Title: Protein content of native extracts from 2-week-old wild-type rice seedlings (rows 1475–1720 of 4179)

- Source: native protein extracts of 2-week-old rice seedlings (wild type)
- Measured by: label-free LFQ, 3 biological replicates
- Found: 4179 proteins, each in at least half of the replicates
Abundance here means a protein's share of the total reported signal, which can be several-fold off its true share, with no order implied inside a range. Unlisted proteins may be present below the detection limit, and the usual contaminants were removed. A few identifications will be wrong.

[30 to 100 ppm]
Plasma membrane ATPase (a2); Acireductone dioxygenase 2 (ARD2); Actin-related protein 4 (ARP4); Eukaryotic translation initiation factor 3 subunit I (B1052H09.108); Beta-glucosidase 22 (BGLU22); Trans-cinnamate 4-monooxygenase (C4HL); Probable cinnamyl alcohol dehydrogenase 8B (CAD8B); Cyclin-dependent kinase A-1 (CDKA-1/CDKA-2); Class III chitinase (chib1); Chitinase 6 (Cht6); Cytosolic invertase 1 (CINV1); Cytochrome c oxidase subunit 2 (COX2); Phospho-2-dehydro-3-deoxyheptonate aldolase 2, chloroplastic (DAHPS2); Eukaryotic initiation factor 4A-III homolog A (EIF4A3A/EIF4A3B); Eukaryotic translation initiation factor 4E-1 (eIF4E); Electron transfer flavoprotein subunit alpha, mitochondrial (ETFA); Germin-like protein 1-1 (GER4); Fe-S cluster assembly factor HCF101, chloroplastic (HCF101); Heme oxygenase 1, chloroplastic (HO1); Homeobox protein knotted-1-like 2 (HOS58); Isocitrate lyase (ICL); 70 kDa heat shock protein (LOC_Os03g02260); Glutathione S-transferase, N-terminal domain containing protein, expressed (LOC_Os03g04220); Imidazole glycerol phosphate synthase hisHF, chloroplast, putative, expressed (LOC_Os03g15120); Expressed protein (LOC_Os03g15920); Enoyl-CoA hydratase/isomerase family protein, expressed (LOC_Os03g19680); ETC complex I subunit conserved region family protein, expressed (LOC_Os03g19890).
Glutathione peroxidase (LOC_Os03g24380); NADH-ubiquinone oxidoreductase 23 kDa subunit, mitochondrial, putative, expressed (LOC_Os03g56300); Hsp20/alpha crystallin family protein, expressed (LOC_Os10g07210); EF hand family protein, expressed (LOC_Os10g33680); Dirigent protein (LOC_Os11g07670); Os11g0610900 protein (LOC_Os11g39670); AMP-binding enzyme family protein, expressed (LOC_Os12g04990); Dihydrolipoamide acetyltransferase component of pyruvate dehydrogenase complex (LOC_Os12g08170); NADP-dependent oxidoreductase P2, putative, expressed (LOC_Os12g12560); Os12g0236900 protein (LOC_Os12g13460); Os12g0407500 protein (LOC_Os12g21890); Protein LHCP TRANSLOCATION DEFECT (LTD); Malate synthase (MS); Membrane steroid-binding protein 2 (MSBP2); NAD(P)H-quinone oxidoreductase subunit H, chloroplastic (ndhH); Os07g0585000 protein (OJ1060_D03.112); NADH-ubiquinone oxidoreductase-related-like protein (OJ1060_D03.128); Os07g0687500 protein (OJ1150_E04.123); Peroxidase (OJ1167_G06.124); Os01g0958100 protein (OJ1294_F06.26-1); Os07g0647500 protein (OJ1316_A04.115); Aldo/keto reductase family-like protein (OJ1351_C05.128); Os07g0260300 protein (OJ1370_E02.126); Os07g0599000 protein (OJ1634_B10.107); Os07g0162500 protein (OJ1714_H10.152); Os07g0485100 protein (OJ1753_E03.112); Os02g0600200 protein (OJ1791_B03.17-1).
Putative 12-oxophytodienoate reductase 11 (OPR11); Os01g0214200 protein (Os01g0214200); ATP-dependent Clp protease proteolytic subunit (Os01g0271400); Os01g0338000 protein (Os01g0338000); Tyrosine--tRNA ligase (Os01g0500900); Os01g0591300 protein (Os01g0591300); Os01g0607900 protein (Os01g0607900); Neutral ceramidase (Os01g0624000); Os01g0644000 protein (Os01g0644000); Acidic class III chitinase OsChib3a (Os01g0660200); Os01g0667200 protein (Os01g0667200); Os01g0678600 protein (Os01g0678600); Os01g0687400 protein (Os01g0687400); Glycylpeptide N-tetradecanoyltransferase (Os01g0708100); Mitochondrial processing peptidase (Os01g0739000); Os01g0767100 protein (Os01g0767100); Os01g0771400 protein (Os01g0771400); Os01g0795200 protein (Os01g0795200); Os01g0799900 protein (Os01g0799900); Os01g0888500 protein (Os01g0888500); Os01g0894700 protein (Os01g0894700); Os01g0933900 protein (Os01g0933900); Thioredoxin Y, chloroplastic (Os01g0963400); 60 kDa chaperonin beta subunit (Os02g0102900); Os02g0125700 protein (Os02g0125700); Os02g0168100 protein (Os02g0168100); Os02g0177500 protein (Os02g0177500).
Os02g0189000 protein (Os02g0189000); Vacuolar protein sorting-associated protein 29 (Os02g0265400); 40S ribosomal protein S3a (Os02g0287000); Os02g0504500 protein (Os02g0504500); Ubiquitin-like modifier-activating enzyme 5 (Os02g0506500); NAD-dependent isocitrate dehydrogenase c (Os02g0595500); Putative ripening-related protein 2 (Os02g0637000); Os02g0638300 protein (Os02g0638300); Os02g0643500 protein (Os02g0643500); Os02g0725100 protein (Os02g0725100); Annexin (Os02g0753800); Os02g0760500 protein (Os02g0760500); Os02g0778200 protein (Os02g0778200); Os02g0818000 protein (Os02g0818000); COP9 signalosome complex subunit 4, putative, expressed (Os03g0197400); NHP2-like protein 1, putative, expressed (Os03g0241200); Os03g0246800 protein (Os03g0246800); Os03g0281600 protein (Os03g0281600); KH domain containing protein, expressed (Os03g0627500); Os03g0691400 protein (Os03g0691400); Os04g0117800 protein (Os04g0117900); Peptidyl-prolyl cis-trans isomerase (Os04g0118500); OSJNBb0089K06.1 protein (Os04g0167800); OSJNBa0039G19.10 protein (Os04g0175600); Glycosyltransferase (Os04g0206700); OSJNBa0069D17.2 protein (Os04g0372800); OSJNBa0072D21.10 protein (Os04g0382300).
Os04g0409200 protein (Os04g0409200); Protein phosphatase methylesterase 1 (Os04g0443500); Os04g0459900 protein (Os04g0459900); OSJNBb0011N17.5 protein (Os04g0480900); OSJNBa0081L15.5 protein (Os04g0483500); Os04g0502300 protein (Os04g0502300); Polyadenylate-binding protein (Os04g0504800); Os04g0518000 protein (Os04g0518000); OSJNBa0009P12.17 protein (Os04g0592400); OSJNBa0041A02.4 protein (Os04g0601400); OSJNBa0058K23.5 protein (Os04g0618500); OSJNBa0089N06.22 protein (Os04g0630400); OSJNBb0034I13.9 protein (Os04g0636900); Os04g0643300 protein (Os04g0643300); Anamorsin homolog 1 (Os04g0674400); Os04g0682800 protein (Os04g0682800); Os04g0685800 protein (Os04g0685800); Os05g0149400 protein (Os05g0149400); Os05g0151400 protein (Os05g0151400); Thioredoxin-like 2, chloroplastic (Os05g0200100); Os05g0204900 protein (Os05g0204900); Os05g0227600 protein (Os05g0227600); Os05g0301700 protein (Os05g0301700); Os05g0337400 protein (Os05g0337400); Nascent polypeptide associated complex alpha chain (Os05g0373700); Actin (Os05g0438800); Os05g0494000 protein (Os05g0494000).
Os05g0501700 protein (Os05g0501700); ATP-dependent 6-phosphofructokinase (Os05g0524400); Os05g0563550 protein (Os05g0563550); Os05g0575300 protein (Os05g0575300); Os06g0103600 protein (Os06g0103600); Os06g0118700 protein (Os06g0118700); Os06g0130800 protein (Os06g0130800); Caffeoyl-CoA O-methyltransferase (Os06g0165800); Os06g0176900 protein (Os06g0176900); Os06g0175900 protein (Os06g0177000); RuvB-like helicase (Os06g0186900); Glucose-6-phosphate isomerase, cytosolic B (Os06g0256500); Os06g0274000 protein (Os06g0274000); Os06g0332800 protein (Os06g0332800); Os06g0590301 protein (Os06g0590301); Phospholipase D (Os06g0604200); D-3-phosphoglycerate dehydrogenase (Os06g0655100); Dreg-2 like protein (Os06g0665100); Os06g0667500 protein (Os06g0667500); Os06g0730600 protein (Os06g0730600); Os07g0122400 protein (Os07g0122400); Os07g0123700 protein (Os07g0123700); Os07g0129200 protein (Os07g0129200); Os07g0150100 protein (Os07g0150100); Os07g0165000 protein (Os07g0165000); Os07g0187700 protein (Os07g0187700); Phosphoacetylglucosamine mutase (Os07g0195400).
Os07g0420700 protein (Os07g0420700); Glycosyltransferase (Os07g0503300); Os07g0539400 protein (Os07g0539400); Eukaryotic translation initiation factor 4G (Os07g0555200); Os07g0597100 protein (Os07g0597100); Os07g0664400 protein (Os07g0664400); Nicalin (Os08g0102100); Fructose-bisphosphate aldolase (Os08g0120600); Os08g0137800 protein (Os08g0137800); Os08g0154700 protein (Os08g0154700); Os08g0238200 protein (Os08g0238200); Light induced protein like (Os08g0344300); Os08g0359000 protein (Os08g0359000); Os08g0424200 protein (Os08g0424200); Os08g0459300 protein (Os08g0459300); Os08g0474700 protein (Os08g0474700); Os08g0519400 protein (Os08g0519400); Os08g0535600 protein (Os08g0535600); Os08g0558000 protein (Os08g0558000); Os08g0559000 protein (Os08g0559000); Os08g0566400 protein (Os08g0566400); Auxin transport protein BIG (Os09g0247700); Os09g0267600 protein (Os09g0267600); Os09g0315700 protein (Os09g0315700); Os09g0347700 protein (Os09g0347700); Aminopeptidase M1-C (Os09g0362500); Os09g0378300 protein (Os09g0378300).
Os09g0482780 protein (Os09g0482780); Os09g0501100 protein (Os09g0501200); Os09g0517000 protein (Os09g0517000); Pantothenate kinase 2 (Os09g0533100); Os09g0535900 protein (Os09g0535900); Os09g0565200 protein (Os09g0565200); Os10g0397400 protein (Os10g0397400); Os10g0411700 protein (Os10g0411700); Os10g0491000 protein (Os10g0491000); Os10g0492101 protein (Os10g0492101); Glutathione S-transferase (Os10g0528300); Os10g0539900 protein (Os10g0539900); KH domain-containing protein, putative, expressed (Os10g0564000); Pyruvate kinase (Os10g0571200); Os10g0571300 protein (Os10g0571300); Os11g0216300 protein (Os11g0216300); Os11g0226933 protein (Os11g0226933); Os11g0602200 protein (Os11g0602200); Glycoside hydrolase family 28 protein, putative, expressed (Os11g0658800); Citrate binding protein, putative, expressed (Os12g0170800); Os12g0405700 protein (Os12g0405700); Malate dehydrogenase, glyoxysomal (Os12g0632700); Inositol monophosphatase 3, putative, expressed (OSJNBa0010D22.28); Cortical cell delineating protein, putative, expressed (OSJNBa0015J15.6); Mitochondrial Rho GTPase (OSJNBa0028F23.7); Proteasome assembly chaperone 2 (OSJNBa0079B15.8); Expressed protein (OSJNBb0021G19.12).
Os03g0831500 protein (OSJNBb0027B08.7); Expressed protein (OSJNBb0060I05.14); Aminopropyl transferase (OsSPDS2); Reticulon-like protein (P0006C08.29-1); Os07g0418000 protein (P0025D09.105-1); Os02g0198300 protein (P0026H03.16-1); Os07g0262200 protein (P0046D03.138); Os01g0787600 protein (P0415A04.28-1); Os08g0150800 protein (P0443G08.126); Os01g0228600 protein (P0452F10.23-1); Os01g0178000 protein (P0509B06.2-1); Os06g0113900 protein (P0541H01.18-1); NADH dehydrogenase [ubiquinone] iron-sulfur protein 6, mitochondrial (P0577B11.122); Acyl carrier protein (P0592C06.130); Os07g0620300 protein (P0594D10.112); Acetyltransferase component of pyruvate dehydrogenase complex (P0644B06.24-2); Os01g0617900 protein (P0686E09.32-2); Os07g0539300 protein (P0696F12.36-1); Protein disulfide isomerase-like 2-2 (PDIL2-2); Protein disulfide isomerase-like 5-2 (PDIL5-2); Phototropin-2 (PHOT2); Serine/threonine-protein phosphatase PP2A-1 catalytic subunit (PP2A1); Pyruvate, phosphate dikinase 2 (PPDK2); Ras-related protein Rab5A (RAB5A); RNA-binding protein L (RBP-L); Large ribosomal subunit protein eL20 (RPL18A); Large ribosomal subunit protein bL32c (rpl32).
Small ribosomal subunit protein uS12cz/uS12cy (rps12-A); Small ribosomal subunit protein eS21 (RPS21); UDP-sugar pyrophosphorylase (USP).